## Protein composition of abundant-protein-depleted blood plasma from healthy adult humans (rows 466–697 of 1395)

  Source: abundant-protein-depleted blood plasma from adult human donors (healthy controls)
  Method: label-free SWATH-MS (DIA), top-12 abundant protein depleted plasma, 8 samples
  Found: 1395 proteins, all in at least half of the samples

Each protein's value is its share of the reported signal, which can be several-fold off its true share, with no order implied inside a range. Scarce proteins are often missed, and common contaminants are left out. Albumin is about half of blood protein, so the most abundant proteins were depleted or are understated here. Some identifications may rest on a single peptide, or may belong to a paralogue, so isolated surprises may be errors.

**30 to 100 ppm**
{"gene_name": "ACTR2", "description": "Actin-related protein 2"}
{"gene_name": "ACTR3", "description": "Actin-related protein 3"}
{"gene_name": "ADIPOQ", "description": "Adiponectin"}
{"gene_name": "AGO2", "description": "Protein argonaute-2"}
{"gene_name": "AGRN", "description": "Agrin"}
{"gene_name": "AHCY", "description": "Adenosylhomocysteinase"}
{"gene_name": "ALAD", "description": "Delta-aminolevulinic acid dehydratase"}
{"gene_name": "ALDH16A1", "description": "Aldehyde dehydrogenase family 16 member A1"}
{"gene_name": "ANK1", "description": "Ankyrin-1"}
{"gene_name": "ANXA2", "description": "Annexin A2"}
{"gene_name": "ANXA3", "description": "Annexin A3"}
{"gene_name": "AP1B1", "description": "AP-1 complex subunit beta-1"}
{"gene_name": "AP1M1", "description": "AP-1 complex subunit mu-1"}
{"gene_name": "APMAP", "description": "Adipocyte plasma membrane-associated protein"}
{"gene_name": "ARCN1", "description": "Coatomer subunit delta"}
{"gene_name": "ARHGAP1", "description": "Rho GTPase-activating protein 1"}
{"gene_name": "ARHGDIA", "description": "Rho GDP-dissociation inhibitor 1"}
{"gene_name": "ARHGDIB", "description": "Rho GDP-dissociation inhibitor 2"}
{"gene_name": "ASS1", "description": "Argininosuccinate synthase"}
{"gene_name": "ATOX1", "description": "Copper transport protein ATOX1"}
{"gene_name": "ATP5F1B", "description": "ATP synthase F(1) complex subunit beta, mitochondrial"}
{"gene_name": "ATP5F1C", "description": "ATP synthase F(1) complex subunit gamma, mitochondrial"}
{"gene_name": "ATP5PO", "description": "ATP synthase peripheral stalk subunit OSCP, mitochondrial"}
{"gene_name": "ATP6V1G1", "description": "V-type proton ATPase subunit G 1"}
{"gene_name": "BCAM", "description": "Basal cell adhesion molecule"}
{"gene_name": "BTK", "description": "Tyrosine-protein kinase BTK"}
{"gene_name": "BZW1", "description": "eIF5-mimic protein 2"}
{"gene_name": "C1QA", "description": "Complement C1q subcomponent subunit A"}
{"gene_name": "CALD1", "description": "Caldesmon"}
{"gene_name": "CAMK2D", "description": "Calcium/calmodulin-dependent protein kinase type II subunit delta"}
{"gene_name": "CASP3", "description": "Caspase-3"}
{"gene_name": "CAVIN2", "description": "Caveolae-associated protein 2"}
{"gene_name": "CD163", "description": "Scavenger receptor cysteine-rich type 1 protein M130"}
{"gene_name": "CD5L", "description": "CD5 antigen-like"}
{"gene_name": "CDK5RAP3", "description": "CDK5 regulatory subunit-associated protein 3"}
{"gene_name": "CDK9", "description": "Cyclin-dependent kinase 9"}
{"gene_name": "CFL1", "description": "Cofilin-1"}
{"gene_name": "CHGA", "description": "Chromogranin-A"}
{"gene_name": "CHORDC1", "description": "Cysteine and histidine-rich domain-containing protein 1"}
{"gene_name": "CKB", "description": "Creatine kinase B-type"}
{"gene_name": "CKMT1A", "description": "Creatine kinase U-type, mitochondrial"}
{"gene_name": "CNP", "description": "2',3'-cyclic-nucleotide 3'-phosphodiesterase"}
{"gene_name": "COL18A1", "description": "Collagen alpha-1(XVIII) chain"}
{"gene_name": "COL1A2", "description": "Collagen alpha-2(I) chain"}
{"gene_name": "COPG2", "description": "Coatomer subunit gamma-2"}
{"gene_name": "COPS8", "description": "COP9 signalosome complex subunit 8"}
{"gene_name": "CORO1A", "description": "Coronin-1A"}
{"gene_name": "CORO1B", "description": "Coronin-1B"}
{"gene_name": "COTL1", "description": "Coactosin-like protein"}
{"gene_name": "CPNE3", "description": "Copine-3"}
{"gene_name": "CPQ", "description": "Carboxypeptidase Q"}
{"gene_name": "CRISP3", "description": "Cysteine-rich secretory protein 3"}
{"gene_name": "CRP", "description": "C-reactive protein"}
{"gene_name": "CRTAC1", "description": "Cartilage acidic protein 1"}
{"gene_name": "CRYZ", "description": "Quinone oxidoreductase"}
{"gene_name": "CS", "description": "Citrate synthase, mitochondrial"}
{"gene_name": "CTSB", "description": "Cathepsin B"}
{"gene_name": "CTSC", "description": "Dipeptidyl peptidase 1"}
{"gene_name": "DBNL", "description": "Drebrin-like protein"}
{"gene_name": "DDX6", "description": "Probable ATP-dependent RNA helicase DDX6"}
{"gene_name": "DES", "description": "Desmin"}
{"gene_name": "DLD", "description": "Dihydrolipoyl dehydrogenase, mitochondrial"}
{"gene_name": "DMTN", "description": "Dematin"}
{"gene_name": "DOCK10", "description": "Dedicator of cytokinesis protein 10"}
{"gene_name": "DPP4", "description": "Dipeptidyl peptidase 4"}
{"gene_name": "DPYSL2", "description": "Dihydropyrimidinase-related protein 2"}
{"gene_name": "DSG2", "description": "Desmoglein-2"}
{"gene_name": "DSTN", "description": "Destrin"}
{"gene_name": "ECHS1", "description": "Enoyl-CoA hydratase, mitochondrial"}
{"gene_name": "EEF1A2", "description": "Elongation factor 1-alpha 2"}
{"gene_name": "EEF1G", "description": "Elongation factor 1-gamma"}
{"gene_name": "EHD1", "description": "EH domain-containing protein 1"}
{"gene_name": "EIF3I", "description": "Eukaryotic translation initiation factor 3 subunit I"}
{"gene_name": "EIF4H", "description": "Eukaryotic translation initiation factor 4H"}
{"gene_name": "ELAC2", "description": "Zinc phosphodiesterase ELAC protein 2"}
{"gene_name": "ELOC", "description": "Elongin-C"}
{"gene_name": "ENTPD5", "description": "Nucleoside diphosphate phosphatase ENTPD5"}
{"gene_name": "EPHA2", "description": "Ephrin type-A receptor 2"}
{"gene_name": "EPHX2", "description": "Bifunctional epoxide hydrolase 2"}
{"gene_name": "ESD", "description": "S-formylglutathione hydrolase"}
{"gene_name": "EZR", "description": "Ezrin"}
{"gene_name": "FBN1", "description": "Fibrillin-1"}
{"gene_name": "FETUB", "description": "Fetuin-B"}
{"gene_name": "FH", "description": "Fumarate hydratase, mitochondrial"}
{"gene_name": "FKBP3", "description": "Peptidyl-prolyl cis-trans isomerase FKBP3"}
{"gene_name": "FKBP4", "description": "Peptidyl-prolyl cis-trans isomerase FKBP4"}
{"gene_name": "FLII", "description": "Protein flightless-1 homolog"}
{"gene_name": "FUCA1", "description": "Tissue alpha-L-fucosidase"}
{"gene_name": "GBE1", "description": "1,4-alpha-glucan-branching enzyme"}
{"gene_name": "GDI1", "description": "Rab GDP dissociation inhibitor alpha"}
{"gene_name": "GDI2", "description": "Rab GDP dissociation inhibitor beta"}
{"gene_name": "GGCT", "description": "Gamma-glutamylcyclotransferase"}
{"gene_name": "GLO1", "description": "Lactoylglutathione lyase"}
{"gene_name": "GNPDA1", "description": "Glucosamine-6-phosphate deaminase 1"}
{"gene_name": "GOLM1", "description": "Golgi membrane protein 1"}
{"gene_name": "GPD1", "description": "Glycerol-3-phosphate dehydrogenase [NAD(+)], cytoplasmic"}
{"gene_name": "GPX4", "description": "Phospholipid hydroperoxide glutathione peroxidase GPX4"}
{"gene_name": "GRB2", "description": "Growth factor receptor-bound protein 2"}
{"gene_name": "GRHPR", "description": "Glyoxylate reductase/hydroxypyruvate reductase"}
{"gene_name": "GSR", "description": "Glutathione reductase, mitochondrial"}
{"gene_name": "GSS", "description": "Glutathione synthetase"}
{"gene_name": "GSTO1", "description": "Glutathione S-transferase omega-1"}
{"gene_name": "H6PD", "description": "GDH/6PGL endoplasmic bifunctional protein"}
{"gene_name": "HCFC1", "description": "Host cell factor 1"}
{"gene_name": "HDGF", "description": "Hepatoma-derived growth factor"}
{"gene_name": "HGD", "description": "Homogentisate 1,2-dioxygenase"}
{"gene_name": "HIBADH", "description": "3-hydroxyisobutyrate dehydrogenase, mitochondrial"}
{"gene_name": "HNRNPUL2", "description": "Heterogeneous nuclear ribonucleoprotein U-like protein 2"}
{"gene_name": "HPD", "description": "4-hydroxyphenylpyruvate dioxygenase"}
{"gene_name": "HPR", "description": "Haptoglobin-related protein"}
{"gene_name": "HSP90AB1", "description": "Heat shock protein HSP 90-beta"}
{"gene_name": "ICAM1", "description": "Intercellular adhesion molecule 1"}
{"gene_name": "IDH3B", "description": "Isocitrate dehydrogenase [NAD] subunit beta, mitochondrial"}
{"gene_name": "IGFBP4", "description": "Insulin-like growth factor-binding protein 4"}
{"gene_name": "IGHG3", "description": "Immunoglobulin heavy constant gamma 3"}
{"gene_name": "IGHG4", "description": "Immunoglobulin heavy constant gamma 4"}
{"gene_name": "IGHV3-23", "description": "Immunoglobulin heavy variable 3-23"}
{"gene_name": "IGKV3-20", "description": "Immunoglobulin kappa variable 3-20"}
{"gene_name": "IGLL5", "description": "Immunoglobulin lambda-like polypeptide 5"}
{"gene_name": "ILK", "description": "Scaffold protein ILK"}
{"gene_name": "INF2", "description": "Inverted formin-2"}
{"gene_name": "INPP5D", "description": "Phosphatidylinositol 3,4,5-trisphosphate 5-phosphatase 1"}
{"gene_name": "IPO7", "description": "Importin-7"}
{"gene_name": "ITGA2B", "description": "Integrin alpha-IIb"}
{"gene_name": "ITGA6", "description": "Integrin alpha-6"}
{"gene_name": "ITGB1", "description": "Integrin beta-1"}
{"gene_name": "KHSRP", "description": "Far upstream element-binding protein 2"}
{"gene_name": "KYNU", "description": "Kynureninase"}
{"gene_name": "LAP3", "description": "Cytosol aminopeptidase"}
{"gene_name": "LGALS3", "description": "Galectin-3"}
{"gene_name": "LRRFIP1", "description": "Leucine-rich repeat flightless-interacting protein 1"}
{"gene_name": "LTBP1", "description": "Latent-transforming growth factor beta-binding protein 1"}
{"gene_name": "LUZP1", "description": "Leucine zipper protein 1"}
{"gene_name": "MAGED2", "description": "Melanoma-associated antigen D2"}
{"gene_name": "MAN1A1", "description": "Mannosyl-oligosaccharide 1,2-alpha-mannosidase IA"}
{"gene_name": "MAN2A1", "description": "Alpha-mannosidase 2"}
{"gene_name": "MAN2B2", "description": "Epididymis-specific alpha-mannosidase"}
{"gene_name": "MAPK13", "description": "Mitogen-activated protein kinase 13"}
{"gene_name": "MAPRE1", "description": "Microtubule-associated protein RP/EB family member 1"}
{"gene_name": "MATR3", "description": "Matrin-3"}
{"gene_name": "MCAM", "description": "Cell surface glycoprotein MUC18"}
{"gene_name": "MDH2", "description": "Malate dehydrogenase, mitochondrial"}
{"gene_name": "ME2", "description": "NAD-dependent malic enzyme, mitochondrial"}
{"gene_name": "MEAK7", "description": "MTOR-associated protein MEAK7"}
{"gene_name": "MIA3", "description": "Transport and Golgi organization protein 1 homolog"}
{"gene_name": "MMP14", "description": "Matrix metalloproteinase-14"}
{"gene_name": "MMP9", "description": "Matrix metalloproteinase-9"}
{"gene_name": "MMRN2", "description": "Multimerin-2"}
{"gene_name": "MPST", "description": "3-mercaptopyruvate sulfurtransferase"}
{"gene_name": "MRC2", "description": "C-type mannose receptor 2"}
{"gene_name": "NAE1", "description": "NEDD8-activating enzyme E1 regulatory subunit"}
{"gene_name": "NAGLU", "description": "Alpha-N-acetylglucosaminidase"}
{"gene_name": "NAP1L1", "description": "Nucleosome assembly protein 1-like 1"}
{"gene_name": "NAPRT", "description": "Nicotinate phosphoribosyltransferase"}
{"gene_name": "NCAM1", "description": "Neural cell adhesion molecule 1"}
{"gene_name": "NCF4", "description": "Neutrophil cytosol factor 4"}
{"gene_name": "NPEPPS", "description": "Puromycin-sensitive aminopeptidase"}
{"gene_name": "NSFL1C", "description": "NSFL1 cofactor p47"}
{"gene_name": "NUCB1", "description": "Nucleobindin-1"}
{"gene_name": "PA2G4", "description": "Proliferation-associated protein 2G4"}
{"gene_name": "PACS1", "description": "Phosphofurin acidic cluster sorting protein 1"}
{"gene_name": "PAK2", "description": "Serine/threonine-protein kinase PAK 2"}
{"gene_name": "PARK7", "description": "Parkinson disease protein 7"}
{"gene_name": "PCBP2", "description": "Poly(rC)-binding protein 2"}
{"gene_name": "PCMT1", "description": "Protein-L-isoaspartate(D-aspartate) O-methyltransferase"}
{"gene_name": "PDAP1", "description": "28 kDa heat- and acid-stable phosphoprotein"}
{"gene_name": "PDLIM1", "description": "PDZ and LIM domain protein 1"}
{"gene_name": "PDLIM7", "description": "PDZ and LIM domain protein 7"}
{"gene_name": "PFAS", "description": "Phosphoribosylformylglycinamidine synthase"}
{"gene_name": "PFN1", "description": "Profilin-1"}
{"gene_name": "PGM2", "description": "Phosphopentomutase"}
{"gene_name": "PHB1", "description": "Prohibitin 1"}
{"gene_name": "PHGDH", "description": "D-3-phosphoglycerate dehydrogenase"}
{"gene_name": "PIGR", "description": "Polymeric immunoglobulin receptor"}
{"gene_name": "PKP3", "description": "Plakophilin-3"}
{"gene_name": "PLBD2", "description": "Putative phospholipase B-like 2"}
{"gene_name": "PLCG1", "description": "1-phosphatidylinositol 4,5-bisphosphate phosphodiesterase gamma-1"}
{"gene_name": "PLIN4", "description": "Perilipin-4"}
{"gene_name": "PLS1", "description": "Plastin-1"}
{"gene_name": "PLXNB2", "description": "Plexin-B2"}
{"gene_name": "POSTN", "description": "Periostin"}
{"gene_name": "PPIF", "description": "Peptidyl-prolyl cis-trans isomerase F, mitochondrial"}
{"gene_name": "PRDX1", "description": "Peroxiredoxin-1"}
{"gene_name": "PRDX5", "description": "Peroxiredoxin-5, mitochondrial"}
{"gene_name": "PRDX6", "description": "Peroxiredoxin-6"}
{"gene_name": "PRELP", "description": "Prolargin"}
{"gene_name": "PRIM2", "description": "DNA primase large subunit"}
{"gene_name": "PSAT1", "description": "Phosphoserine aminotransferase"}
{"gene_name": "PSMD2", "description": "26S proteasome non-ATPase regulatory subunit 2"}
{"gene_name": "PSME1", "description": "Proteasome activator complex subunit 1"}
{"gene_name": "PTGR1", "description": "Prostaglandin reductase 1"}
{"gene_name": "PTPN6", "description": "Tyrosine-protein phosphatase non-receptor type 6"}
{"gene_name": "PTPRJ", "description": "Receptor-type tyrosine-protein phosphatase eta"}
{"gene_name": "RAB21", "description": "Ras-related protein Rab-21"}
{"gene_name": "RPL22", "description": "Large ribosomal subunit protein eL22"}
{"gene_name": "RPL3", "description": "Large ribosomal subunit protein uL3"}
{"gene_name": "RPL5", "description": "Large ribosomal subunit protein uL18"}
{"gene_name": "RPS14", "description": "Small ribosomal subunit protein uS11"}
{"gene_name": "RPS16", "description": "Small ribosomal subunit protein uS9"}
{"gene_name": "RPS4X", "description": "Small ribosomal subunit protein eS4, X isoform"}
{"gene_name": "RPS9", "description": "Small ribosomal subunit protein uS4"}
{"gene_name": "RTCB", "description": "RNA-splicing ligase RtcB homolog"}
{"gene_name": "RUVBL1", "description": "RuvB-like 1"}
{"gene_name": "SEPTIN2", "description": "Septin-2"}
{"gene_name": "SEPTIN7", "description": "Septin-7"}
{"gene_name": "SERPINE2", "description": "Glia-derived nexin"}
{"gene_name": "SH3BGRL", "description": "Adapter SH3BGRL"}
{"gene_name": "SLC2A1", "description": "Solute carrier family 2, facilitated glucose transporter member 1"}
{"gene_name": "SLC3A2", "description": "Amino acid transporter heavy chain SLC3A2"}
{"gene_name": "SLC4A1", "description": "Band 3 anion transport protein"}
{"gene_name": "SRC", "description": "Proto-oncogene tyrosine-protein kinase Src"}
{"gene_name": "TAGLN", "description": "Transgelin"}
{"gene_name": "TAGLN2", "description": "Transgelin-2"}
{"gene_name": "TALDO1", "description": "Transaldolase"}
{"gene_name": "TARS1", "description": "Threonine--tRNA ligase 1, cytoplasmic"}
{"gene_name": "TCERG1", "description": "Transcription elongation regulator 1"}
{"gene_name": "TKFC", "description": "Triokinase/FMN cyclase"}
{"gene_name": "TMED2", "description": "Transmembrane emp24 domain-containing protein 2"}
{"gene_name": "TNK2", "description": "Activated CDC42 kinase 1"}
{"gene_name": "TOLLIP", "description": "Toll-interacting protein"}
{"gene_name": "TPI1", "description": "Triosephosphate isomerase"}
{"gene_name": "TXN", "description": "Thioredoxin"}
{"gene_name": "UBR1", "description": "E3 ubiquitin-protein ligase UBR1"}
{"gene_name": "URB2", "description": "Unhealthy ribosome biogenesis protein 2 homolog"}
{"gene_name": "USP15", "description": "Ubiquitin carboxyl-terminal hydrolase 15"}
{"gene_name": "VAPA", "description": "Vesicle-associated membrane protein-associated protein A"}
{"gene_name": "VASN", "description": "Vasorin"}
{"gene_name": "VASP", "description": "Vasodilator-stimulated phosphoprotein"}
{"gene_name": "VTA1", "description": "Vacuolar protein sorting-associated protein VTA1 homolog"}
{"gene_name": "WARS1", "description": "Tryptophan--tRNA ligase, cytoplasmic"}
{"gene_name": "WDR44", "description": "WD repeat-containing protein 44"}
{"gene_name": "YWHAG", "description": "14-3-3 protein gamma"}